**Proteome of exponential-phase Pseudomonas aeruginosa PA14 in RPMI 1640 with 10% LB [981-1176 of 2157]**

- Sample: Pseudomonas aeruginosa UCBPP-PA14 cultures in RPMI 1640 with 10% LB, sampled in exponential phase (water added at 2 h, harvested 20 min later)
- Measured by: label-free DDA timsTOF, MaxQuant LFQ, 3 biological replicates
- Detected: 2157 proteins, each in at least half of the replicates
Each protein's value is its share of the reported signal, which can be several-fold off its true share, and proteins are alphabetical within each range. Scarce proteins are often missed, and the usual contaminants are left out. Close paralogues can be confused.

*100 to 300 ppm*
- cysN – Multifunctional fusion protein [A0A0H2ZGI7]
- dtd – Deoxycytidine triphosphate deaminase [A0A0H2ZHA8]
- dxs – 1-deoxy-D-xylulose-5-phosphate synthase [Q02SL1]
- nadK – NAD kinase [Q02PQ1]
- PA14_01960 – Putative RND efflux membrane fusion protein [A0A0H2ZJX6]
- PA14_05600 – Bifunctional (P)ppGpp synthetase/guanosine-3',5'-bis(Diphosphate) 3'-pyrophosphohydrolase [A0A0H2ZLB9]
- PA14_14900 – Ancillary SecYEG translocon subunit [A0A0H2ZE27]
- PA14_24700 – DUF469 domain-containing protein [A0A0H2ZBZ0]
- PA14_35880 – Probable aldehyde dehydrogenase [A0A0H2ZAX2]
- PA14_48420 – Putative transcriptional regulator [A0A0H2Z8D1]
- PA14_56850 – Putative lipoprotein [A0A0H2ZGK8]
- PA14_57040 – Heme iron utilization protein [A0A0H2ZGV5]
- PA14_58220 – Putative carboxymuconolactone decarboxylase [A0A0H2ZGU1]
- PA14_60200 – Purine nucleoside phosphorylase [A0A0H2ZG91]
- tsp – Periplasmic tail-specific protease [A0A0H2ZCK1]
- ygfF – Putative short-chain dehydrogenase [A0A0H2ZDB3]

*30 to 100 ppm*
- acdA – Putative acyl-CoA dehydrogenase [A0A0H2ZBW4]
- alaS – Alanine--tRNA ligase [Q02I63]
- anr – Transcriptional regulator Anr [A0A0H2Z8S5]
- aotP – Arginine/ornithine transport protein AotP [A0A0H2Z7B3]
- argB – Acetylglutamate kinase [Q02E39]
- aroQ1 – 3-dehydroquinate dehydratase [A0A0H2ZHW1]
- bamA – Outer membrane protein assembly factor BamA [A0A0H2ZES0]
- ccoN – Cytochrome-c oxidase [A0A0H2Z9C8]
- ccoO – Putative cytochrome c oxidase, cbb3-type, subunit II [A0A0H2Z8T6]
- ccpR – Cytochrome c551 peroxidase [A0A0H2ZH77]
- chpC – Putative chemotaxis protein methyltransferase CheR [A0A0H2ZLA3]
- comL – Outer membrane protein assembly factor BamD [A0A0H2ZHK5]
- csrA – Translational regulator CsrA [Q02I65]
- csy2 – CRISPR-associated protein Csy2 [Q02MM0]
- cti – Fatty acyl cis-trans isomerase [A0A0H2Z9M1]
- cueR – Putative transcriptional regulator [A0A0H2ZHX9]
- def – Peptide deformylase [A0A0H2Z7N0]
- dnaJ – Chaperone protein DnaJ [Q02FR2]
- drgA – Putative nitroreductase [A0A0H2ZIR2]
- era – GTPase Era [Q02HS3]
- estA – Esterase EstA [A0A0H2ZIU7]
- fimV – Motility hub protein FimV [A0A0H2ZC68]
- flgK – Flagellar hook-associated protein 1 [A0A0H2Z7T8]
- flgN – Putative export chaperone involved in flagellar synthesis [A0A0H2ZE48]
- fliG – Flagellar motor switch protein FliG [A0A0H2Z7V2]
- folP – Dihydropteroate synthase [A0A0H2ZHT1]
- fptA – Fe(III)-pyochelin outer membrane receptor [A0A0H2ZGB5]
- ftsA – Cell division protein FtsA [A0A0H2ZGN1]
- ftsH – ATP-dependent zinc metalloprotease FtsH [A0A0H2ZGU2]
- glpR – Glycerol-3-phosphate regulon repressor [A0A0H2ZDE0]
- glsA – Glutaminase [Q02KC3]
- glxR – Putative oxidoreductase [A0A0H2Z8Y7]
- gmk – Guanylate kinase [A0A0H2ZJE1]
- gnyL – Hydroxymethylglutaryl-CoA lyase [A0A0H2Z956]
- gnyR – Regulatory gene of gnyRDBHAL cluster, GnyR [A0A0H2Z961]
- greB – Transcription elongation factor GreB [A0A0H2ZCU4]
- gsp69 – Probable oxidoreductase [A0A0H2Z884]
- gyrB – DNA gyrase subunit B [A0A0H2ZJS1]
- hchA – Protein/nucleic acid deglycase HchA [Q02IV5]
- hemC – Porphobilinogen deaminase [Q02EA3]
- hemH – Ferrochelatase [Q02G19]
- hisC1 – Histidinol-phosphate aminotransferase [A0A0H2ZFP0]
- hitA – Ferric iron-binding periplasmic protein HitA [A0A0H2ZHY9]
- hldE – Bifunctional protein HldE [Q02F21]
- hscB – Co-chaperone protein HscB homolog [Q02RW5]
- ispH – 4-hydroxy-3-methylbut-2-enyl diphosphate reductase [Q02GC0]
- kynB – Kynurenine formamidase [Q02LM8]
- ldh – Leucine dehydrogenase [A0A0H2ZEE5]
- lexA – LexA repressor [Q02PH1]
- lsfA – Alkyl hydroperoxide reductase C [A0A0H2ZEH5]
- merA – Mercuric reductase [A0A0H2ZF37]
- merP – Periplasmic mercury ion-binding protein [A0A0H2ZF85]
- metH – Methionine synthase [A0A0H2Z8S1]
- mnmG – tRNA uridine 5-carboxymethylaminomethyl modification enzyme MnmG [Q02DE3]
- moaD – Molybdopterin converting factor, small subunit [A0A0H2ZFJ5]
- mqoA – Probable malate:quinone oxidoreductase [A0A0H2ZEE7]
- msrB – Peptide methionine sulfoxide reductase MsrB [Q02NZ0]
- mtnA – Methylthioribose-1-phosphate isomerase [Q02PX5]
- mucA – Anti-sigma factor MucA [A0A0H2Z700]
- murC – UDP-N-acetylmuramate--L-alanine ligase [Q02H29]
- murE – UDP-N-acetylmuramoyl-L-alanyl-D-glutamate--2,6-diaminopimelate ligase [A0A0H2ZGP8]
- nagA – Putative N-acetylglucosamine-6-phosphate deacetylase [A0A0H2ZF20]
- nuoB – NADH-quinone oxidoreductase subunit B [Q02ND0]
- nuoI – NADH-quinone oxidoreductase subunit I [Q02ND6]
- ordL – Putative oxidoreductase [A0A0H2ZCL9]
- orfM – Putative NAD dependent epimerase/dehydratase [A0A0H2ZC92]
- osmE – Osmotically inducible lipoprotein OsmE [A0A0H2ZIC6]
- PA14_00570 – Curli production assembly/transport component CsgG [A0A0H2ZK49]
- PA14_00820 – Gly-zipper_Omp domain-containing protein [A0A0H2ZJZ5]
- PA14_01780 – Putative nucleoside 2-deoxyribosyltransferase [A0A0H2ZK69]
- PA14_01830 – Adenine deaminase [Q02UT0]
- PA14_03163 – Antitoxin SocA-like Panacea domain-containing protein [A0A0H2ZLJ8]
- PA14_04220 – Putative binding protein component of ABC transporter [A0A0H2ZKV5]
- PA14_05450 – Ribosomal RNA small subunit methyltransferase E [A0A0H2ZKX2]
- PA14_06040 – Zn_protease domain-containing protein [A0A0H2ZK97]
- PA14_06620 – Putative acyl-CoA dehydrogenase [A0A0H2ZKQ6]
- PA14_07310 – Putative hydrolase [A0A0H2ZL89]
- PA14_07430 – Peptidase M60 domain-containing protein [A0A0H2ZLJ2]
- PA14_07790 – Putative nucleotidyltransferase [A0A0H2ZKX8]
- PA14_07850 – Putative binding protein component of ABC transporter [A0A0H2ZKY3]
- PA14_09820 – Putative acetolactate synthase large subunit [A0A0H2ZGB4]
- PA14_12820 – Histidine kinase [A0A0H2ZFM4]
- PA14_13950 – Uncharacterized protein [A0A0H2ZE83]
- PA14_14010 – Putative amino acid oxidase [A0A0H2ZE79]
- PA14_15020 – DUF5629 domain-containing protein [A0A0H2ZF72]
- PA14_15710 – DUF2239 family protein [A0A0H2ZEU9]
- PA14_16640 – Putative lipoprotein [A0A0H2ZEW4]
- PA14_18080 – Putative transcriptional regulator, TetR family [A0A0H2ZDC8]
- PA14_21180 – Putative 3-hydroxyisobutyrate dehydrogenase [A0A0H2ZE14]
- PA14_22470 – Putative transcriptional regulator, LysR family [A0A0H2ZDR5]
- PA14_22480 – 3-phosphoglycerate kinase [A0A0H2ZDN8]
- PA14_23420 – Putative zinc-binding dehydrogenase [A0A0H2ZDI1]
- PA14_24730 – Deoxyguanosinetriphosphate triphosphohydrolase-like protein [Q02PK7]
- PA14_26540 – Solute-binding protein family 3/N-terminal domain-containing protein [A0A0H2ZBN4]
- PA14_26560 – Putative outer membrane protein [A0A0H2ZCY0]
- PA14_27950 – Putative anti-anti-sigma factor [A0A0H2ZCN9]
- PA14_29240 – Putative hydrolase [A0A0H2ZC46]
- PA14_30390 – Putative sulphur reductase protein [A0A0H2ZC54]
- PA14_31060 – Penicillinase repressor [A0A0H2ZC01]
- PA14_31840 – Putative protease [A0A0H2ZBT1]
- PA14_32950 – Amidohydrolase 3 domain-containing protein [A0A0H2ZBL3]
- PA14_34490 – Putative acyl-CoA dehydrogenase [A0A0H2ZB23]
- PA14_35890 – Putative aminotransferase [A0A0H2ZAR0]
- PA14_37745 – Probable carbamoyl transferase [A0A0H2ZLL2]
- PA14_42010 – Putative glutamine amidotransferase [A0A0H2Z9J7]
- PA14_42120 – Putative cytochrome c protein [A0A0H2Z9B5]
- PA14_42410 – Type III secretion system ExsE domain-containing protein [A0A0H2Z8G5]
- PA14_42670 – Putative membrane protein [A0A0H2Z958]
- PA14_43530 – Putative glutathione S-transferase [A0A0H2Z874]
- PA14_43790 – Putative aldehyde dehydrogenase [A0A0H2Z991]
- PA14_45830 – Putative flagellar hook-length control protein FliK [A0A0H2Z7N9]
- PA14_45840 – YecA family protein [A0A0H2Z910]
- PA14_46150 – Putative hydrolase [A0A0H2Z7L5]
- PA14_46440 – Putative acetyltransferase [A0A0H2Z7I7]
- PA14_46620 – Putative pyridine nucleotide-disulphide oxidoreductase [A0A0H2Z7H2]
- PA14_49330 – Dienelactone hydrolase domain-containing protein [A0A0H2Z7Z8]
- PA14_49400 – Uncharacterized protein [A0A0H2Z7Z4]
- PA14_50030 – Dual-specificity RNA pseudouridine synthase RluF [A0A0H2Z848]
- PA14_50860 – Collagen-like protein [A0A0H2Z6N0]
- PA14_52080 – Thioredoxin-like fold domain-containing protein [A0A0H2Z7F2]
- PA14_53110 – Probable oxidoreductase [A0A0H2Z774]
- PA14_55200 – Probable amidase [A0A0H2Z755]
- PA14_56550 – Acyl-CoA dehydrogenase [A0A0H2ZGC5]
- PA14_56590 – Putative universal stress protein [A0A0H2ZGK0]
- PA14_57970 – Nucleotide-binding protein PA14_57970 [Q02GX6]
- PA14_58080 – Putative carbon-nitrogen hydrolase [A0A0H2ZFR8]
- PA14_58510 – Putative transcriptional regulator, AsnC family [A0A0H2ZGX2]
- PA14_60270 – Putative Glycine/D-amino acid oxidases [A0A0H2ZH51]
- PA14_61150 – Putative oxidoreductase [A0A0H2ZHH2]
- PA14_61390 – Putative lipoprotein [A0A0H2ZHK6]
- PA14_61440 – Secreted protein [A0A0H2ZHT3]
- PA14_61990 – Chromosome partitioning protein ParA [A0A0H2ZHJ7]
- PA14_63880 – Putative transcriptional regulator [A0A0H2ZHU9]
- PA14_66110 – Putative glycosyl transferase [A0A0H2ZII4]
- PA14_67440 – Putative chlorohydrolase [A0A0H2ZIU2]
- PA14_67650 – DUF4124 domain-containing protein [A0A0H2ZIV6]
- PA14_68810 – Putative adenylate cyclase [A0A0H2ZJ25]
- PA14_69050 – EVE domain-containing protein [A0A0H2ZIT4]
- PA14_70050 – DUF1318 domain-containing protein [A0A0H2ZJ22]
- PA14_70490 – Putative lipoprotein [A0A0H2ZJ55]
- PA14_71580 – DUF3299 domain-containing protein [A0A0H2ZJK9]
- PA14_72260 – Putative acetyltransferase [A0A0H2ZJJ1]
- pchD – Pyochelin synthase PchD [A0A0H2ZF83]
- pcrH – Regulatory protein PcrH [A0A0H2Z9G1]
- phnB – Anthranilate synthase component II [A0A0H2Z7L1]
- phoP – Two-component response regulator PhoP [A0A0H2Z7U0]
- phuR – Putative haem/haemoglobin uptake outer membrane receptor PhuR [A0A0H2ZHU0]
- phuS – Putative hemin degrading factor [A0A0H2ZI03]
- pncB1 – Nicotinate phosphoribosyltransferase [A0A0H2ZIG0]
- polA – DNA polymerase I [A0A0H2ZJK7]
- pqsD – 3-oxoacyl-[acyl-carrier-protein] synthase III [A0A0H2Z7U1]
- prkA – Uncharacterized protein [A0A0H2ZKX3]
- prpB – 2-methylisocitrate lyase [A0A0H2Z7C9]
- prpD – 2-methylcitrate dehydratase [A0A0H2Z5Z3]
- pvdN – PvdN [A0A0H2ZA71]
- pvdO – PvdO [A0A0H2ZB82]
- pyrR – Bifunctional protein PyrR [Q02U09]
- queA – S-adenosylmethionine:tRNA ribosyltransferase-isomerase [Q02RX8]
- rbsB – Binding protein component of ABC ribose transporter [A0A0H2ZA91]
- rhlE – ATP-dependent RNA helicase RhlE [A0A0H2ZK67]
- rnd – Ribonuclease D [A0A0H2Z8K1]
- rnpA – Ribonuclease P protein component [Q02DD9]
- rpoZ – DNA-directed RNA polymerase subunit omega [Q02E25]
- sodM – Superoxide dismutase [A0A0H2ZGS6]
- spuA – Glutamine amidotransferase [A0A0H2ZJU4]
- suhB – Inositol-1-monophosphatase [A0A0H2ZE36]
- tesA – Acyl-CoA thioesterase I [A0A0H2ZBJ1]
- tolQ – Tol-Pal system protein TolQ [A0A0H2Z7H3]
- trhO – tRNA uridine(34) hydroxylase [Q02I17]
- truB – tRNA pseudouridine synthase B [Q02FT0]
- ubiD – 3-octaprenyl-4-hydroxybenzoate carboxy-lyase [Q02EC7]
- ubiX – Flavin prenyltransferase UbiX [A0A0H2ZFJ1]
- vfr – Cyclic AMP receptor-like protein [A0A0H2ZLY6]
- xpt – Xanthine phosphoribosyltransferase [Q02E64]
- ybdG – Putative mechanosensitive ion channel family protein [A0A0H2ZEI9]
- yciV – Putative PHP domain protein [A0A0H2ZDN9]
- yhbY – Putative RNA-binding protein [A0A0H2ZHN7]
- yhdW – Putative amino-acid ABC transporter binding protei [A0A0H2ZF38]
- yicC – Putative alpha helix protein [A0A0H2ZJF5]
- yieF – Putative oxidoreductase [A0A0H2Z841]